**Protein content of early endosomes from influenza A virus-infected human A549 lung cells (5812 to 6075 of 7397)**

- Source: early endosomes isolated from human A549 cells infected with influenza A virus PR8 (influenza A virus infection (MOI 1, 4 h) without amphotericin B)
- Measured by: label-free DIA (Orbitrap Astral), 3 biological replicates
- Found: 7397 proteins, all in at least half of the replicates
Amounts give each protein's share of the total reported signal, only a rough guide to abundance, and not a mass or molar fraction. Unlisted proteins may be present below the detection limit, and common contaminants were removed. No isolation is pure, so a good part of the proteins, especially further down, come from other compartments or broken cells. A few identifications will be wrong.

| symbol | name | abundance (ppm) | detected in | annotated in |
| --- | --- | --- | --- | --- |
| COPS3 | COP9 signalosome complex subunit 3 | 7.2 | 3/3 | cytoplasm and nucleus |
| ROGDI | Protein rogdi homolog | 7.2 | 3/3 | nucleus and presynapse |
| FTSJ1 | tRNA (cytidine(32)/guanosine(34)-2'-O)-methyltransferase | 7.2 | 3/3 | cytoplasm and nucleus |
| DHX33 | ATP-dependent RNA helicase DHX33 | 7.2 | 3/3 | nucleus and nucleolus |
| ACBD6 | Acyl-CoA-binding domain-containing protein 6 | 7.2 | 3/3 | cytoplasm and nucleus |
| ALS2 | Alsin | 7.2 | 3/3 |  |
| DIS3L | DIS3-like exonuclease 1 | 7.2 | 3/3 | cytoplasm |
| MFSD14A | Hippocampus abundant transcript 1 protein | 7.2 | 3/3 | membrane |
| TMEM175 | Endosomal/lysosomal proton channel TMEM175 | 7.1 | 3/3 | endosome membrane and lysosome |
| WDR43 | WD repeat-containing protein 43 | 7.1 | 3/3 | nucleus and nucleolus |
| SMG9 | Nonsense-mediated mRNA decay factor SMG9 | 7.1 | 3/3 |  |
| ESF1 | ESF1 homolog | 7.1 | 3/3 | nucleus and nucleolus |
| CDCA8 | Borealin | 7.1 | 3/3 | nucleus and nucleolus |
| DAGLA | Diacylglycerol lipase-alpha | 7.1 | 3/3 | cell membrane and postsynaptic density membrane |
| SAMD1 | Sterile alpha motif domain-containing protein 1 | 7.1 | 3/3 | nucleus and chromosome |
| FBXO3 | F-box only protein 3 | 7.1 | 3/3 | nucleus |
| DTX3L | E3 ubiquitin-protein ligase DTX3L | 7.1 | 3/3 | cytoplasm and nucleus |
| ANAPC2 | Anaphase-promoting complex subunit 2 | 7.1 | 3/3 |  |
| ARMC5 | Armadillo repeat-containing protein 5 | 7.1 | 3/3 | nucleus and chromosome |
| XAB2 | Pre-mRNA-splicing factor SYF1 | 7.1 | 3/3 | nucleus |
| CCDC120 | Coiled-coil domain-containing protein 120 | 7.1 | 3/3 | cytoplasm and cytoskeleton |
| FAM169A | Soluble lamin-associated protein of 75 kDa | 7.1 | 3/3 | nucleus |
| GEMIN6 | Gem-associated protein 6 | 7.1 | 3/3 | nucleus and nucleoplasm |
| SMURF1 | E3 ubiquitin-protein ligase SMURF1 | 7.1 | 3/3 | cytoplasm and cell membrane |
| GFOD2 | Glucose-fructose oxidoreductase domain-containing protein 2 | 7.1 | 3/3 | secreted and extracellular space |
| OTUD6B | Deubiquitinase OTUD6B | 7.1 | 3/3 |  |
| LTBP3 | Latent-transforming growth factor beta-binding protein 3 | 7.1 | 3/3 | secreted and extracellular space |
| DMAP1 | DNA methyltransferase 1-associated protein 1 | 7.1 | 3/3 | nucleus and cytoplasm |
| ATP5IF1 | ATPase inhibitor, mitochondrial | 7.1 | 3/3 | mitochondrion |
| DSCC1 | Sister chromatid cohesion protein DCC1 | 7.1 | 3/3 | nucleus |
| SMAP2 | Stromal membrane-associated protein 2 | 7.1 | 3/3 | cytoplasm |
| ABL1 | Tyrosine-protein kinase ABL1 | 7.1 | 3/3 | cytoplasm and cytoskeleton |
| WHAMM | WASP homolog-associated protein with actin, membranes and microtubules | 7.1 | 3/3 | cytoplasm and endoplasmic reticulum |
| RIOK2 | Serine/threonine-protein kinase RIO2 | 7.1 | 3/3 | cytoplasm |
| ZPR1 | Zinc finger protein ZPR1 | 7 | 3/3 | nucleus and nucleolus |
| GAS6 | Growth arrest-specific protein 6 | 7 | 3/3 | secreted |
| P2RY2 | P2Y purinoceptor 2 | 7 | 3/3 | cell membrane |
| EHD3 | EH domain-containing protein 3 | 7 | 3/3 | recycling endosome membrane and cell membrane |
| NES | Nestin | 7 | 3/3 |  |
| CHML | Rab proteins geranylgeranyltransferase component A 2 | 7 | 3/3 | cytoplasm and cytosol |
| POLA1 | DNA polymerase alpha catalytic subunit | 7 | 3/3 | nucleus and cytoplasm |
| MRRF | Ribosome-recycling factor, mitochondrial | 7 | 3/3 | mitochondrion |
| ISCU | Iron-sulfur cluster assembly enzyme ISCU | 7 | 3/3 | mitochondrion and cytoplasm |
| ASH2L | Set1/Ash2 histone methyltransferase complex subunit ASH2 | 7 | 3/3 | nucleus |
| SDAD1 | Protein SDA1 homolog | 7 | 3/3 | nucleus and nucleolus |
| KCTD18 | BTB/POZ domain-containing protein KCTD18 | 7 | 3/3 |  |
| PRKAB1 | 5'-AMP-activated protein kinase subunit beta-1 | 7 | 3/3 |  |
| PDPR | Pyruvate dehydrogenase phosphatase regulatory subunit, mitochondrial | 7 | 3/3 | mitochondrion |
| STK39 | STE20/SPS1-related proline-alanine-rich protein kinase | 7 | 3/3 | cytoplasm and nucleus |
| FZD8 | Frizzled-8 | 7 | 3/3 | membrane and Golgi |
| SLC43A1 | Large neutral amino acids transporter small subunit 3 | 7 | 3/3 | cell membrane and apical cell membrane |
| ENTPD7 | Ectonucleoside triphosphate diphosphohydrolase 7 | 7 | 3/3 | cytoplasmic vesicle membrane |
| WDR46 | WD repeat-containing protein 46 | 7 | 3/3 | nucleus and nucleolus |
| MEGF9 | Multiple epidermal growth factor-like domains protein 9 | 7 | 3/3 | membrane |
| TMEM98 | Transmembrane protein 98 | 7 | 3/3 | cell membrane and secreted |
| C2CD6 | Cation channel sperm-associated targeting subunit tau | 7 | 3/3 | cell projection and cilium |
| SEC14L2 | SEC14-like protein 2 | 7 | 3/3 | cytoplasm and nucleus |
| SUPV3L1 | ATP-dependent RNA helicase SUPV3L1, mitochondrial | 7 | 3/3 | nucleus and mitochondrion |
| AP5B1 | AP-5 complex subunit beta-1 | 7 | 3/3 |  |
| SMC6 | Structural maintenance of chromosomes protein 6 | 7 | 3/3 | nucleus and chromosome |
| PLGRKT | Plasminogen receptor (KT) | 7 | 3/3 | cell membrane |
| CCDC61 | Centrosomal protein CCDC61 | 7 | 3/3 | cytoplasm and cytoskeleton |
| PITPNM2 | Membrane-associated phosphatidylinositol transfer protein 2 | 7 | 3/3 | endomembrane system |
| RNGTT | mRNA-capping enzyme | 6.9 | 3/3 | nucleus |
| PHKG2 | Phosphorylase b kinase gamma catalytic chain, liver/testis isoform | 6.9 | 3/3 |  |
| TRIM29 | Tripartite motif-containing protein 29 | 6.9 | 3/3 | cytoplasm and lysosome |
| MYH3 | Myosin-3 | 6.9 | 3/3 | cytoplasm and myofibril |
| GRAMD2B | GRAM domain-containing protein 2B | 6.9 | 3/3 |  |
| ANKRD22 | Ankyrin repeat domain-containing protein 22 | 6.9 | 3/3 |  |
| AFF4 | AF4/FMR2 family member 4 | 6.9 | 3/3 | nucleus and chromosome |
| MRPS10 | Small ribosomal subunit protein uS10m | 6.9 | 3/3 | mitochondrion |
| PRRT3 | Proline-rich transmembrane protein 3 | 6.9 | 3/3 | membrane |
| UIMC1 | BRCA1-A complex subunit RAP80 | 6.9 | 3/3 | nucleus |
| CSPP1 | Centrosome and spindle pole-associated protein 1 | 6.9 | 3/3 | cytoplasm and cytoskeleton |
| TAF2 | Transcription initiation factor TFIID subunit 2 | 6.9 | 3/3 | nucleus |
| TMC7 | Transmembrane channel-like protein 7 | 6.9 | 3/3 | membrane |
| SLC36A1 | Proton-coupled amino acid transporter 1 | 6.9 | 3/3 | cell membrane and apical cell membrane |
| KEAP1 | Kelch-like ECH-associated protein 1 | 6.9 | 3/3 | cytoplasm and nucleus |
| NRF1 | Nuclear respiratory factor 1 | 6.9 | 3/3 | nucleus |
| CPQ | Carboxypeptidase Q | 6.9 | 3/3 | endoplasmic reticulum and Golgi |
| NAPEPLD | N-acyl-phosphatidylethanolamine-hydrolyzing phospholipase D | 6.9 | 3/3 | Golgi and early endosome membrane |
| COX20 | Cytochrome c oxidase assembly protein COX20, mitochondrial | 6.9 | 3/3 | mitochondrion |
| L2HGDH | L-2-hydroxyglutarate dehydrogenase, mitochondrial | 6.9 | 3/3 | mitochondrion |
| HYAL2 | Hyaluronidase-2 | 6.9 | 3/3 | cell membrane |
| MAPK14 | Mitogen-activated protein kinase 14 | 6.9 | 3/3 | cytoplasm and nucleus |
| SPRYD4 | SPRY domain-containing protein 4 | 6.9 | 3/3 |  |
| B4DDK4 | E3 ubiquitin-protein ligase | 6.9 | 3/3 |  |
| IFT20 | Intraflagellar transport protein 20 homolog | 6.9 | 3/3 | Golgi and cytoplasm |
| SMYD3 | Histone-lysine N-methyltransferase SMYD3 | 6.9 | 3/3 | cytoplasm and nucleus |
| BMP4 | Bone morphogenetic protein 4 | 6.9 | 3/3 | secreted and extracellular space |
| COL4A1 | Collagen alpha-1(IV) chain | 6.9 | 3/3 | secreted and extracellular space |
| IREB2 | Iron-responsive element-binding protein 2 | 6.8 | 3/3 | cytoplasm |
| RPS26 | Small ribosomal subunit protein eS26 | 6.8 | 2/3 | cytoplasm and cytosol |
| SF3B6 | Splicing factor 3B subunit 6 | 6.8 | 3/3 | nucleus |
| FTO | Alpha-ketoglutarate-dependent dioxygenase FTO | 6.8 | 3/3 | nucleus and cytoplasm |
| SRPX | Sushi repeat-containing protein SRPX | 6.8 | 3/3 | cell surface |
| INVS | Inversin | 6.8 | 3/3 | cytoplasm and cytoskeleton |
| BACE1 | Beta-secretase 1 | 6.8 | 3/3 | cell membrane and Golgi |
| GTF2E2 | Transcription initiation factor IIE subunit beta | 6.8 | 3/3 | nucleus |
| Q59GI5 | dynamin GTPase | 6.8 | 3/3 |  |
| HLCS | Biotin--protein ligase | 6.8 | 3/3 | cytoplasm and mitochondrion |
| TLR2 | Toll-like receptor 2 | 6.8 | 3/3 | membrane and cytoplasmic vesicle |
| TARBP1 | tRNA (guanosine(18)-2'-O)-methyltransferase TARBP1 | 6.8 | 3/3 |  |
| PARG | Poly(ADP-ribose) glycohydrolase | 6.8 | 3/3 | nucleus and cytoplasm |
| TBC1D22A | TBC1 domain family member 22A | 6.8 | 3/3 |  |
| UBE2Q1 | Ubiquitin-conjugating enzyme E2 Q1 | 6.8 | 3/3 | nucleus and cell projection |
| EDEM1 | ER degradation-enhancing alpha-mannosidase-like protein 1 | 6.8 | 3/3 | endoplasmic reticulum |
| GTF2H2/GTF2H2C | General transcription factor IIH subunit 2 | 6.8 | 3/3 | nucleus |
| MOCOS | Molybdenum cofactor sulfurase | 6.8 | 3/3 |  |
| KIAA0319 | Dyslexia-associated protein KIAA0319 | 6.8 | 3/3 | cell membrane and early endosome membrane |
| BAG1 | BAG family molecular chaperone regulator 1 | 6.8 | 3/3 | nucleus and cytoplasm |
| ATP6V0C | V-type proton ATPase 16 kDa proteolipid subunit c | 6.8 | 3/3 | cytoplasmic vesicle and clathrin-coated vesicle membrane |
| SELENOI | Ethanolaminephosphotransferase 1 | 6.8 | 3/3 | endoplasmic reticulum |
| EVI5 | Ecotropic viral integration site 5 protein homolog | 6.8 | 3/3 | nucleus and cytoplasm |
| SLC38A9 | Neutral amino acid transporter 9 | 6.7 | 3/3 | lysosome and late endosome membrane |
| PRR5L | Proline-rich protein 5-like | 6.7 | 3/3 |  |
| KLHL8 | Kelch-like protein 8 | 6.7 | 3/3 |  |
| VPS13D | Intermembrane lipid transfer protein VPS13D | 6.7 | 3/3 |  |
| WBP1L | WW domain binding protein 1-like | 6.7 | 3/3 | membrane |
| FBXW11 | F-box/WD repeat-containing protein 11 | 6.7 | 3/3 | cytoplasm and nucleus |
| NOL8 | Nucleolar protein 8 | 6.7 | 3/3 | nucleus and nucleolus |
| RP9 | Retinitis pigmentosa 9 protein | 6.7 | 3/3 | nucleus |
| THNSL1 | Threonine synthase-like 1 | 6.7 | 3/3 |  |
| KDELR1 | ER lumen protein-retaining receptor 1 | 6.7 | 3/3 | Golgi and cytoplasmic vesicle |
| CASTOR2 | Cytosolic arginine sensor for mTORC1 subunit 2 | 6.7 | 3/3 | cytoplasm and cytosol |
| RAB20 | Ras-related protein Rab-20 | 6.7 | 3/3 | Golgi and cytoplasmic vesicle |
| UMAD1 | UBAP1-MVB12-associated (UMA)-domain containing protein 1 | 6.7 | 3/3 |  |
| PXDC1 | PX domain-containing protein 1 | 6.7 | 3/3 |  |
| TMEM120A | Transmembrane protein 120A | 6.7 | 3/3 | cell membrane and nucleus |
| IRF2BP2 | Interferon regulatory factor 2-binding protein 2 | 6.7 | 3/3 | cytoplasm and nucleus |
| BLTP3A | Bridge-like lipid transfer protein family member 3A | 6.7 | 3/3 | late endosome |
| CCDC127 | Coiled-coil domain-containing protein 127 | 6.6 | 3/3 |  |
| COBLL1 | Cordon-bleu protein-like 1 | 6.6 | 3/3 |  |
| SLFN11 | Schlafen family member 11 | 6.6 | 3/3 | nucleus and chromosome |
| ANKRD26 | Ankyrin repeat domain-containing protein 26 | 6.6 | 3/3 |  |
| MAP3K20 | Mitogen-activated protein kinase kinase kinase 20 | 6.6 | 3/3 | cytoplasm and nucleus |
| HAS3 | Hyaluronan synthase 3 | 6.6 | 3/3 | cell membrane and Golgi |
| MBD2 | Methyl-CpG-binding domain protein 2 | 6.6 | 3/3 | nucleus and chromosome |
| HSP90AA4P | Putative heat shock protein HSP 90-alpha A4 | 6.6 | 3/3 | cytoplasm |
| LRRN2 | Leucine-rich repeat neuronal protein 2 | 6.6 | 3/3 | membrane |
| CXorf38 | Uncharacterized protein CXorf38 | 6.6 | 3/3 |  |
| ZNHIT6 | Box C/D snoRNA protein 1 | 6.6 | 3/3 |  |
| BOLA1 | BolA-like protein 1 | 6.6 | 3/3 | mitochondrion |
| PHC3 | Polyhomeotic-like protein 3 | 6.6 | 3/3 | nucleus |
| RNASEH2A | Ribonuclease H2 subunit A | 6.6 | 3/3 | nucleus |
| EIF4E2 | Eukaryotic translation initiation factor 4E type 2 | 6.6 | 3/3 | cytoplasm and p-body |
| NSMAF | Protein FAN | 6.6 | 3/3 |  |
| CIAO2A | Cytosolic iron-sulfur assembly component 2A | 6.6 | 3/3 | cytoplasm |
| CYP3A5 | Cytochrome P450 3A5 | 6.6 | 3/3 | endoplasmic reticulum and microsome membrane |
| IPO8 | Importin-8 | 6.5 | 3/3 | cytoplasm and nucleus |
| PRELP | Prolargin | 6.5 | 3/3 | secreted and extracellular space |
| RCCD1 | RCC1 domain-containing protein 1 | 6.5 | 3/3 | chromosome |
| CYP4F12 | Cytochrome P450 4F12 | 6.5 | 3/3 | endoplasmic reticulum and microsome membrane |
| BCL9L | B-cell CLL/lymphoma 9-like protein | 6.5 | 3/3 | nucleus |
| DENND2B | DENN domain-containing protein 2B | 6.5 | 3/3 | cytoplasm and cell cortex |
| RELB | Transcription factor RelB | 6.5 | 3/3 | nucleus and cytoplasm |
| PPCDC | Phosphopantothenoylcysteine decarboxylase | 6.5 | 3/3 |  |
| NPM3 | Nucleoplasmin-3 | 6.5 | 3/3 | nucleus and nucleolus |
| PLA2G4E | Cytosolic phospholipase A2 epsilon | 6.5 | 3/3 | cytoplasm and cytosol |
| WDR59 | GATOR2 complex protein WDR59 | 6.5 | 3/3 | lysosome |
| UBXN6 | UBX domain-containing protein 6 | 6.5 | 3/3 | cytoplasm and cytosol |
| PNMA2 | Paraneoplastic antigen Ma2 | 6.5 | 3/3 | nucleus and nucleolus |
| CIRBP | Cold-inducible RNA-binding protein | 6.5 | 3/3 | nucleus and nucleoplasm |
| SRA1 | Steroid receptor RNA activator 1 | 6.5 | 3/3 | nucleus and cytoplasm |
| TIMM21 | Mitochondrial import inner membrane translocase subunit Tim21 | 6.5 | 3/3 | mitochondrion |
| TRIM37 | E3 ubiquitin-protein ligase TRIM37 | 6.5 | 3/3 | chromosome and cytoplasm |
| CHAF1B | Chromatin assembly factor 1 subunit B | 6.5 | 3/3 | nucleus and cytoplasm |
| IL17RC | Interleukin-17 receptor C | 6.5 | 3/3 | cell membrane |
| PI4KB | Phosphatidylinositol 4-kinase beta | 6.5 | 3/3 | endomembrane system and mitochondrion |
| NOM1 | Nucleolar MIF4G domain-containing protein 1 | 6.5 | 3/3 | nucleus and nucleolus |
| N4BP1 | NEDD4-binding protein 1 | 6.5 | 3/3 | cytoplasm and cytosol |
| SYNPO2 | Synaptopodin-2 | 6.5 | 3/3 | nucleus and cytoplasm |
| B4E162 | 6-phosphofructokinase type A | 6.5 | 3/3 |  |
| ARHGEF39 | Rho guanine nucleotide exchange factor 39 | 6.5 | 3/3 | cell membrane |
| NADSYN1 | Glutamine-dependent NAD(+) synthetase | 6.4 | 3/3 |  |
| FBRS | Probable fibrosin-1 | 6.4 | 3/3 |  |
| NOPCHAP1 | NOP protein chaperone 1 | 6.4 | 3/3 | nucleus |
| CMTR2 | Cap-specific mRNA (nucleoside-2'-O-)-methyltransferase 2 | 6.4 | 3/3 | nucleus and cytoplasm |
| NME7 | Nucleoside diphosphate kinase homolog 7 | 6.4 | 3/3 | cytoplasm and cytoskeleton |
| DYNC2H1 | Cytoplasmic dynein 2 heavy chain 1 | 6.4 | 3/3 | cytoplasm and cytoskeleton |
| SYNE1 | Nesprin-1 | 6.4 | 3/3 | nucleus and cytoplasm |
| MAST2 | Microtubule-associated serine/threonine-protein kinase 2 | 6.4 | 3/3 | cytoplasm and cytoskeleton |
| MPHOSPH8 | M-phase phosphoprotein 8 | 6.4 | 2/3 | nucleus and chromosome |
| CHST15 | Carbohydrate sulfotransferase 15 | 6.4 | 3/3 | Golgi |
| ND5 | NADH-ubiquinone oxidoreductase chain 5 | 6.4 | 3/3 |  |
| ARK2N | Protein ARK2N | 6.4 | 3/3 | nucleus |
| RFK | Riboflavin kinase | 6.4 | 3/3 | cytoplasm |
| SYMPK | Symplekin | 6.4 | 3/3 | cytoplasm and cytoskeleton |
| BORCS7 | BLOC-1-related complex subunit 7 | 6.4 | 3/3 | lysosome |
| MRPS34 | Small ribosomal subunit protein mS34 | 6.4 | 3/3 | mitochondrion |
| USP20 | Ubiquitin carboxyl-terminal hydrolase 20 | 6.4 | 3/3 | cytoplasm and endoplasmic reticulum |
| UBR1 | E3 ubiquitin-protein ligase UBR1 | 6.4 | 3/3 | cytoplasm and cytosol |
| DIP2A | Disco-interacting protein 2 homolog A | 6.4 | 3/3 | cell membrane and mitochondrion |
| BCS1L | Mitochondrial chaperone BCS1 | 6.4 | 3/3 | mitochondrion |
| WDR75 | WD repeat-containing protein 75 | 6.4 | 3/3 | nucleus and nucleolus |
| RBM5 | RNA-binding protein 5 | 6.4 | 3/3 | nucleus |
| FAM219B | Protein FAM219B | 6.4 | 3/3 |  |
| FER | Tyrosine-protein kinase Fer | 6.4 | 3/3 | cytoplasm and cytoskeleton |
| PPM1L | Protein phosphatase 1L | 6.4 | 3/3 | membrane |
| MGAT4A | Alpha-1,3-mannosyl-glycoprotein 4-beta-N-acetylglucosaminyltransferase A | 6.4 | 3/3 | Golgi and secreted |
| PPAN | Suppressor of SWI4 1 homolog | 6.3 | 3/3 | nucleus and nucleolus |
| COPS5 | COP9 signalosome complex subunit 5 | 6.3 | 3/3 | cytoplasm and cytosol |
| GIT2 | ARF GTPase-activating protein GIT2 | 6.3 | 3/3 |  |
| APCS | Serum amyloid P-component | 6.3 | 2/3 | secreted |
| ZC2HC1A | Zinc finger C2HC domain-containing protein 1A | 6.3 | 3/3 |  |
| GLRX5 | Glutaredoxin-related protein 5, mitochondrial | 6.3 | 3/3 | mitochondrion |
| TBC1D8 | TBC1 domain family member 8 | 6.3 | 3/3 |  |
| PRRC2B | Protein PRRC2B | 6.3 | 3/3 |  |
| TRRAP | Transformation/transcription domain-associated protein | 6.3 | 3/3 | nucleus |
| LZTFL1 | Leucine zipper transcription factor-like protein 1 | 6.3 | 3/3 | cytoplasm |
| RYK | Tyrosine-protein kinase RYK | 6.3 | 3/3 | membrane and nucleus |
| PGAP1 | GPI inositol-deacylase | 6.3 | 3/3 | endoplasmic reticulum |
| PRMT7 | Protein arginine N-methyltransferase 7 | 6.3 | 3/3 | cytoplasm and cytosol |
| ASIC1 | Acid-sensing ion channel 1 | 6.3 | 2/3 | cell membrane and postsynaptic cell membrane |
| ADGRB2 | Adhesion G protein-coupled receptor B2 | 6.3 | 3/3 | cell membrane and secreted |
| ATF6 | Cyclic AMP-dependent transcription factor ATF-6 alpha | 6.3 | 3/3 | endoplasmic reticulum and Golgi |
| ASAP2 | Arf-GAP with SH3 domain, ANK repeat and PH domain-containing protein 2 | 6.3 | 3/3 | cytoplasm and Golgi |
| PALMD | Palmdelphin | 6.3 | 3/3 | cytoplasm and cell projection |
| NFKBIB | NF-kappa-B inhibitor beta | 6.3 | 3/3 | cytoplasm and nucleus |
| PADI3 | Protein-arginine deiminase type-3 | 6.3 | 3/3 | cytoplasm |
| FBXW9 | F-box/WD repeat-containing protein 9 | 6.3 | 3/3 |  |
| SLC10A3 | P3 protein | 6.3 | 3/3 | membrane |
| GAN | Gigaxonin | 6.3 | 3/3 | cytoplasm and cytoskeleton |
| WDR24 | GATOR2 complex protein WDR24 | 6.3 | 3/3 | lysosome |
| ZDHHC1 | Palmitoyltransferase | 6.3 | 3/3 |  |
| PLCL2 | Inactive phospholipase C-like protein 2 | 6.3 | 3/3 | cytoplasm |
| PPP4R1 | Serine/threonine-protein phosphatase 4 regulatory subunit 1 | 6.2 | 3/3 |  |
| NOL3 | Nucleolar protein 3 | 6.2 | 3/3 | nucleus and nucleolus |
| DGCR8 | Microprocessor complex subunit DGCR8 | 6.2 | 3/3 | nucleus and nucleolus |
| MICU1 | Calcium uptake protein 1, mitochondrial | 6.2 | 3/3 | mitochondrion |
| FLAD1 | FAD synthase | 6.2 | 3/3 | mitochondrion and cytoplasm |
| ERCC3 | General transcription and DNA repair factor IIH helicase/translocase subunit XPB | 6.2 | 3/3 | nucleus |
| CXCL16 | C-X-C motif chemokine 16 | 6.2 | 3/3 | cell membrane and secreted |
| BCHE | Cholinesterase | 6.2 | 3/3 | secreted |
| GTF3C1 | General transcription factor 3C polypeptide 1 | 6.2 | 3/3 | nucleus |
| TRIM11 | E3 ubiquitin-protein ligase TRIM11 | 6.2 | 3/3 | cytoplasm and nucleus |
| NRSN2 | Neurensin-2 | 6.2 | 2/3 | membrane |
| SLC39A3 | Zinc transporter ZIP3 | 6.2 | 3/3 | cell membrane and apical cell membrane |
| TMEM70 | Transmembrane protein 70, mitochondrial | 6.2 | 3/3 | mitochondrion |
| DTNBP1 | Dysbindin | 6.2 | 3/3 | cytoplasm and cytoplasmic vesicle membrane |
| ASCC1 | Activating signal cointegrator 1 complex subunit 1 | 6.2 | 3/3 | nucleus |
| METTL2B | tRNA N(3)-cytidine methyltransferase METTL2B | 6.2 | 3/3 | cytoplasm |
| PLEKHA2 | Pleckstrin homology domain-containing family A member 2 | 6.2 | 3/3 | cytoplasm and cell membrane |
| ALDH5A1 | Succinate-semialdehyde dehydrogenase, mitochondrial | 6.2 | 3/3 | mitochondrion |
| CAAP1 | Caspase activity and apoptosis inhibitor 1 | 6.2 | 3/3 |  |
| RAD21 | Double-strand-break repair protein rad21 homolog | 6.2 | 3/3 | nucleus and chromosome |
| SFSWAP | Splicing factor, suppressor of white-apricot homolog | 6.2 | 3/3 | nucleus |
| MED15 | Mediator of RNA polymerase II transcription subunit 15 | 6.2 | 3/3 | cytoplasm and nucleus |
| RUSC2 | AP-4 complex accessory subunit RUSC2 | 6.2 | 3/3 | cytoplasm and cytosol |
| FBXO28 | F-box only protein 28 | 6.2 | 3/3 | chromosome and centromere |
| CDKN2AIP | CDKN2A-interacting protein | 6.2 | 3/3 | nucleus and nucleoplasm |
| VGF | Neurosecretory protein VGF | 6.1 | 3/3 | secreted and cytoplasmic vesicle |
| CROCC | Rootletin | 6.1 | 3/3 | cytoplasm and cytoskeleton |
| DUS2 | tRNA-dihydrouridine(20) synthase [NAD(P)+]-like | 6.1 | 3/3 | cytoplasm and endoplasmic reticulum |
| STON1 | Stonin-1 | 6.1 | 3/3 | cytoplasm and membrane |
| MB2 | Metastasis related protein | 6.1 | 3/3 |  |
| GSDME | Gasdermin-E | 6.1 | 3/3 | cell membrane and cytoplasm |
| ANAPC4 | Anaphase-promoting complex subunit 4 | 6.1 | 3/3 | nucleus |
| PCNX4 | Pecanex-like protein 4 | 6.1 | 3/3 | membrane |
| CHKA | Choline kinase alpha | 6.1 | 3/3 | cytoplasm and cytosol |
| ISCA2 | Iron-sulfur cluster assembly 2 homolog, mitochondrial | 6.1 | 3/3 | mitochondrion |
| XYLT1 | Xylosyltransferase 1 | 6.1 | 3/3 | Golgi and secreted |
| FBXO45 | F-box/SPRY domain-containing protein 1 | 6.1 | 3/3 | secreted and postsynaptic cell membrane |
| CDK4 | Cyclin-dependent kinase 4 | 6.1 | 3/3 | cytoplasm and nucleus |